Title: ptprf (Receptor-type tyrosine-protein phosphatase F) in Danio rerio

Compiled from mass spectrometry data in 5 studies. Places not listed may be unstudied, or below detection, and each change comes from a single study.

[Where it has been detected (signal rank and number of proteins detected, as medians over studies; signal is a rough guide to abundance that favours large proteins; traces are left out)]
- retina	#280 of 1300 (1 study)
- brain	#230 of 800 (1 study)
- embryo	#3000 of 7700 (1 study)
- liver	#3200 of 5200 (1 study)
- larval trunk	#3600 of 5700 (1 study)